Chlorocebus sabaeus SCAMP1 – Secretory carrier-associated membrane protein

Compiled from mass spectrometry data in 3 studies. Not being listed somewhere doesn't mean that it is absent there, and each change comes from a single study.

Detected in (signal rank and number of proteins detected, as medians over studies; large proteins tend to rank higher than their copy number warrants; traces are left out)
- COS-7 cells [no. 2500 of 7900 (1 study)]
- Vero E6 cells [no. 2100 of 4000 (1 study)]
- Vero E6 cells (Chlorocebus sabaeus with Severe acute respiratory syndrome coronavirus 2) [no. 2400 of 4300 (2 studies, 1900 to 2800)]